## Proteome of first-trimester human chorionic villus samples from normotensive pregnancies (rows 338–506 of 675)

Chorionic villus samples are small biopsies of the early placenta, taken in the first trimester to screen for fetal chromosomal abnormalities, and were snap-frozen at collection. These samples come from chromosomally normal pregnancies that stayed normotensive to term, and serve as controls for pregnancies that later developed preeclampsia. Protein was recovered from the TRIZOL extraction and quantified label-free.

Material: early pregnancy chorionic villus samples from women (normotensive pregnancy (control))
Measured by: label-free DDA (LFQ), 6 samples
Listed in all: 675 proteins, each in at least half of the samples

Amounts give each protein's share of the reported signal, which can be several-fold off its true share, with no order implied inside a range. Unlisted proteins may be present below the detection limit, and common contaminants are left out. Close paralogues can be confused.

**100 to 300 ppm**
Alpha-1B-glycoprotein (A1BG); Arf-GAP domain and FG repeat-containing protein 1 (AGFG1); Annexin A5 (ANXA5); Beta-2-microglobulin (B2M); Basigin (BSG); Protein CASC3 (CASC3); CD2-associated protein (CD2AP); Cdc42 effector protein 4 (CDC42EP4); Complement factor H-related protein 1 (CFHR1); Collagen alpha-1(XXI) chain (COL21A1); Collagen alpha-3(V) chain (COL5A3); Coactosin-like protein (COTL1); Cysteine-rich protein 2 (CRIP2); Adapter molecule crk (CRK); Alpha-crystallin B chain (CRYAB); Dipeptidyl peptidase 1 (CTSC); DnaJ homolog subfamily C member 9 (DNAJC9); EF-hand domain-containing protein D2 (EFHD2); Eukaryotic translation initiation factor 2 subunit 2 (EIF2S2).
Eukaryotic translation initiation factor 3 subunit G (EIF3G); Peptidyl-prolyl cis-trans isomerase FKBP7 (FKBP7); GPALPP motifs-containing protein 1 (GPALPP1); Heme-binding protein 2 (HEBP2); Heterogeneous nuclear ribonucleoprotein A0 (HNRNPA0); Stress-70 protein, mitochondrial (HSPA9); 60 kDa heat shock protein, mitochondrial (HSPD1); Insulin-like growth factor-binding protein 3 (IGFBP3); Galectin-1 (LGALS1); Transcription factor MafF (MAFF); Large ribosomal subunit protein mL40 (MRPL40); NADH dehydrogenase [ubiquinone] 1 alpha subcomplex subunit 8 (NDUFA8); NADH dehydrogenase [ubiquinone] 1 beta subcomplex subunit 10 (NDUFB10); Peptidyl-prolyl cis-trans isomerase NIMA-interacting 1 (PIN1); Peroxiredoxin-5, mitochondrial (PRDX5); Prosaposin (PSAP); Proteasome activator complex subunit 2 (PSME2); Paraspeckle component 1 (PSPC1); Large ribosomal subunit protein eL22 (RPL22).
Small ribosomal subunit protein eS12 (RPS12); Protein S100-A9 (S100A9); SH3 domain-binding glutamic acid-rich-like protein 3 (SH3BGRL3); Small acidic protein (SMAP); Synaptosomal-associated protein 29 (SNAP29); U1 small nuclear ribonucleoprotein A (SNRPA); Small nuclear ribonucleoprotein Sm D2 (SNRPD2); Sperm-associated antigen 7 (SPAG7); Serine/arginine-rich splicing factor 5 (SRSF5); Synaptopodin (SYNPO); Synaptopodin-2 (SYNPO2); Thyroid hormone receptor-associated protein 3 (THRAP3); Thy-1 membrane glycoprotein (THY1); Transmembrane protein 263 (TMEM263); Transformer-2 protein homolog beta (TRA2B); Alpha-taxilin (TXLNA); WASH complex subunit 2A (WASHC2A); Y-box-binding protein 3 (YBX3).

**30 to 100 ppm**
Alpha-2-macroglobulin (A2M); Actin, cytoplasmic 2 (ACTG1/ACTB); Protein AMBP (AMBP); Acidic leucine-rich nuclear phosphoprotein 32 family member A (ANP32A); Acidic leucine-rich nuclear phosphoprotein 32 family member B (ANP32B); Arfaptin-1 (ARFIP1); Arginine and glutamate-rich protein 1 (ARGLU1); Actin-related protein 2/3 complex subunit 5 (ARPC5); ATP synthase F(0) complex subunit e, mitochondrial (ATP5ME); Zinc-alpha-2-glycoprotein (AZGP1); Bcl2-associated agonist of cell death (BAD); BAG family molecular chaperone regulator 3 (BAG3); Uncharacterized protein C11orf52 (C11orf52).
Complement component 1 Q subcomponent-binding protein, mitochondrial (C1QBP); Carbonic anhydrase 1 (CA1); Chromobox protein homolog 5 (CBX5); Coiled-coil domain-containing protein 43 (CCDC43); CD99 antigen (CD99); Hsp90 co-chaperone Cdc37 (CDC37); Complement factor I (CFI); Charged multivesicular body protein 2b (CHMP2B); Clathrin light chain B (CLTB); COX assembly mitochondrial protein homolog (CMC1); Cytochrome c oxidase assembly factor 6 homolog (COA6); Collectin-12 (COLEC12); Cytochrome c oxidase subunit 7A2, mitochondrial (COX7A2).
Cyclic AMP-responsive element-binding protein 1 (CREB1); Crk-like protein (CRKL); Cystatin-C (CST3); DAZ-associated protein 1 (DAZAP1); Density-regulated protein (DENR); Dynein light chain 2, cytoplasmic (DYNLL2); Elongation factor 1-beta (EEF1B2); Eukaryotic translation initiation factor 3 subunit J (EIF3J); Emerin (EMD); Alpha-endosulfine (ENSA); Band 4.1-like protein 3 (EPB41L3); Enhancer of rudimentary homolog (ERH); Ezrin (EZR).
Protein FAM107B (FAM107B); Protein FAM50A (FAM50A/FAM50B); Fibrillin-2 (FBN2); Fibrinogen beta chain (FGB); Mitochondrial fission 1 protein (FIS1); Follistatin-related protein 1 (FSTL1); Lysosomal alpha-glucosidase (GAA); Glyceraldehyde-3-phosphate dehydrogenase (GAPDH); Glutaredoxin-1 (GLRX); General transcription factor IIF subunit 1 (GTF2F1); Histone H1.3 (H1-3); Hemoglobin subunit epsilon (HBE1); Hemoglobin subunit zeta (HBZ).
Insulin-like growth factor 2 (IGF2); Transcription factor JunD (JUND); KH domain-containing, RNA-binding, signal transduction-associated protein 1 (KHDRBS1); LIM domain and actin-binding protein 1 (LIMA1); Protein lin-7 homolog C (LIN7C); Lamin-B2 (LMNB2); Latent-transforming growth factor beta-binding protein 1 (LTBP1); Putative RNA-binding protein Luc7-like 1 (LUC7L); Cation-dependent mannose-6-phosphate receptor (M6PR); Methyl-CpG-binding protein 2 (MECP2); Uncharacterized protein MISP3 (MISP3); Ribosome-recycling factor, mitochondrial (MRRF); Negative elongation factor E (NELFE).
Nexilin (NEXN); Na(+)/H(+) exchange regulatory cofactor NHE-RF1 (NHERF1); Na(+)/H(+) exchange regulatory cofactor NHE-RF2 (NHERF2); Mimecan (OGN); Protein kinase C and casein kinase substrate in neurons protein 2 (PACSIN2); Protein disulfide-isomerase A6 (PDIA6); Platelet factor 4 (PF4); Peptidyl-prolyl cis-trans isomerase F, mitochondrial (PPIF); Protein phosphatase 1 regulatory subunit 12A (PPP1R12A); Protein phosphatase 1 regulatory subunit 12B (PPP1R12B); Protein phosphatase 1 regulatory subunit 14A (PPP1R14A); PRKR-interacting protein 1 (PRKRIP1); Prostaglandin-H2 D-isomerase (PTGDS).
Retinol-binding protein 4 (RBP4); Reticulocalbin-2 (RCN2); Large ribosomal subunit protein uL23 (RPL23A); Small ribosomal subunit protein uS14 (RPS29); SAP30-binding protein (SAP30BP); Alpha-1-antichymotrypsin (SERPINA3); Endophilin-A2 (SH3GL1); SRA stem-loop-interacting RNA-binding protein, mitochondrial (SLIRP); Survival of motor neuron-related-splicing factor 30 (SMNDC1); U4/U6.U5 small nuclear ribonucleoprotein 27 kDa protein (SNRNP27); Small nuclear ribonucleoprotein-associated protein N (SNRPN/SNRPB); Extracellular superoxide dismutase [Cu-Zn] (SOD3); Sorbin and SH3 domain-containing protein 1 (SORBS1).
Kunitz-type protease inhibitor 1 (SPINT1); Osteopontin (SPP1); Serine/arginine-rich splicing factor 10 (SRSF10); Serine/arginine-rich splicing factor 9 (SRSF9); Syntaxin-3 (STX3); SUZ RNA-binding domain-containing (SZRD1); Protein TFG (TFG); Tissue factor pathway inhibitor (TFPI); Trans-Golgi network integral membrane protein 2 (TGOLN2); Mitochondrial import receptor subunit TOM34 (TOMM34); Tripeptidyl-peptidase 1 (TPP1); Transthyretin (TTR); Thioredoxin domain-containing protein 5 (TXNDC5).
Ubiquitin-conjugating enzyme E2 N (UBE2N/UBE2NL); UBX domain-containing protein 1 (UBXN1); Cytochrome b-c1 complex subunit 7 (UQCRB); Vinculin (VCL); V-type immunoglobulin domain-containing suppressor of T-cell activation (VSIR); 14-3-3 protein gamma (YWHAG); 14-3-3 protein theta (YWHAQ); Zinc finger CCCH domain-containing protein 15 (ZC3H15); Zinc finger protein 185 (ZNF185).